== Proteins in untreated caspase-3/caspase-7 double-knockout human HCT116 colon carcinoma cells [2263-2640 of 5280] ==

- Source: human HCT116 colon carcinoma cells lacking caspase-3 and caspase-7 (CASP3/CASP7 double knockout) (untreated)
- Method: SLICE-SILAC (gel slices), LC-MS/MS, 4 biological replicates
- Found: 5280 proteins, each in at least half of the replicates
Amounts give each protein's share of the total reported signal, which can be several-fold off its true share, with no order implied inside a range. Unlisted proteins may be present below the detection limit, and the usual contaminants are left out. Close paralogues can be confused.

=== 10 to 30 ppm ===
- AAR2
- AARSD1
- ABHD14B
- ABI1
- ACSL1
- ACYP1
- ADISSP
- AFDN
- AIFM2
- AKAP8
- AMPD2
- ANKFY1
- AP1S3
- APOO
- ARHGEF18
- ARIH1
- ARMT1
- ATAD2
- ATG3
- ATP5MK
- ATP6V0D1
- ATP6V1H
- ATXN2
- BCL10
- BDH1
- BIRC6
- BOLA2
- BRI3BP
- BROX
- BUD23
- C11orf68
- C12orf57
- C5orf22
- CASK
- CBX8
- CCNT1
- CCZ1/CCZ1B
- CD2BP2
- CDC27
- CDH1
- CDK4
- CGGBP1
- CGN
- CHCHD2/CHCHD2P9
- CHCHD4
- CHEK1
- CHPF
- CHUK
- CLTB
- CMSS1
- COG2
- COG3
- COG4
- CPNE7
- CTPS2
- CTSA
- CTSB
- CZIB
- DARS2
- DCK
- DCTD
- DDAH1
- DDX41
- DDX50
- DERL1
- DHODH
- DHRS7
- DHX40
- DHX8
- DNAJA3
- DNAJB4
- DOCK1
- DPYSL5
- DR1
- DRAP1
- DRG2
- DTD1
- EBP
- EDC3
- EGFR
- EHBP1L1
- EIF2B1
- EIF2B4
- EIF2B5
- ELMOD2
- EMC1
- EMC8
- EPS15L1
- EPS8
- ERAL1
- ERBIN
- ERCC2
- ERCC6L
- EVPL
- EXOC7
- EXOSC3
- EXOSC8
- FAF1
- FAHD1
- FAM162A
- FAM91A1
- FBLL1
- FKBP8
- FLYWCH2
- FMR1
- FOXK1
- FRYL
- FTL
- GABARAPL2
- GABPA
- GALM
- GALNT7
- GAMT
- GATAD2A
- GCSH
- GET4
- GLMN
- GNA13
- GNAI1
- GNS
- GOLM1
- GOPC
- GPHN
- GPX4
- GPX8
- GSK3A
- GSK3B
- GTF2E1
- GTF2E2
- GTF3C3
- GTF3C5
- HARS2
- HCCS
- HGH1
- HIBADH
- HLA-A
- HLA-B
- HMBS
- HMCES
- HMGCL
- HOOK1
- HRAS
- HSF1
- HSPA12A
- ILVBL
- IMPDH1
- INTS3
- IRGQ
- ITPRID2
- KAT8
- KGD4
- KIF21A
- KIF2C
- KLC3
- L2HGDH
- LANCL2
- LARS2
- LAS1L
- LEMD3
- LLPH
- LSM14B
- LSM4
- LUC7L
- LYPLA1
- MAGED2
- MAN2A1
- MAOB
- MAP7
- MBNL1
- MCTS1
- MED17
- METTL13
- METTL16
- METTL3
- MGME1
- MIPEP
- MON2
- MPRIP
- MRM3
- MRPL16
- MRPL23
- MRPL24
- MRPL27
- MRPL4
- MRPL40
- MRPL44
- MRPL47
- MRPL48
- MRPS15
- MRPS17
- MTX1
- MYCBP
- MYO1E
- MYO5C
- NAPG
- NCOA5
- NCSTN
- NDRG3
- NDUFA12
- NDUFA5
- NDUFA7
- NDUFB11
- NDUFS5
- NEK9
- NELFA
- NENF
- NF2
- NIPBL
- NIT1
- NOL7
- NOP9
- NRBP1
- NSA2
- NT5DC3
- NTPCR
- NUBP1
- NUP214
- NUP35
- NUP88
- ORC3
- OSBPL11
- OSBPL3
- P3H1
- PAK1IP1
- PAK4
- PAXX
- PC
- PDCD2L
- PDLIM5
- PDS5B
- PEA15
- PHAX
- PHF6
- PHIP
- PHLDA2
- PHLDB2
- PICALM
- PIGT
- PIK3C2A
- PIN1
- PIP4K2C
- PITHD1
- PKN1
- PKP2
- PLOD3
- PLPBP
- PLXNB2
- PMVK
- POLA1
- POLE3
- POLR1B
- POLR1E
- PPIE
- PPIG
- PPIL3
- PPM1A
- PPP1R13L
- PPP2R1B
- PPWD1
- PQBP1
- PREB
- PRKAA1
- PRKRA
- PRMT3
- PRORP
- PRPF38A
- PRRC2A
- PSMD10
- PTER
- PTGR1
- PURA
- PXN
- PYCR3
- RAB11FIP1
- RAB3GAP2
- RAB6D
- RAD18
- RAE1
- RALA
- RALB
- RANBP9
- RDH13
- RHOT1
- RIC8A
- RIF1
- RING1
- RPF1
- RPIA
- RPRD2
- RPS27L
- RRAS
- RRM2B
- RRP15
- RTCA
- SAP30BP
- SCAF8
- SCYL1
- SEC24A
- SEC24B
- SEH1L
- SEPHS1
- SH3BGRL
- SHPK
- SLC25A4
- SLK
- SMAD4
- SMAP
- SNAP23
- SNAP29
- SNRPC
- SNX27
- SPATS2
- SPINT2
- SQSTM1
- SRXN1
- STAM
- STK26
- STRN3
- STXBP1
- SUGP1
- SUGP2
- SUN1
- SUN2
- SURF6
- SYPL1
- TAX1BP3
- TECR
- TFB2M
- TFIP11
- THEM6
- THOC3
- THOC6
- TMCO1
- TMED4
- TMX2
- TNKS1BP1
- TNPO2
- TOE1
- TOP2B
- TOR1AIP2
- TRMT5
- TSEN34
- TSTD1
- TUBB2A
- UBE2D2/UBE2D3/UBE2D4/…
- UBE2G1
- UBE2H
- UBE2T
- UBE4A
- UBE4B
- UBL4A
- UCHL3
- UFC1
- URB2
- USP19
- USP48
- UTRN
- VAC14
- VCPIP1
- VIRMA
- VPS28
- VPS33B
- VPS36
- VWA8
- WAPL
- WASHC5
- WDR11
- WDR44
- WDR48
- WDR70
- WDR75
- WRNIP1
- XPO4
- XRCC1
- XRCC4
- XRN1
- YTHDC1
- YTHDC2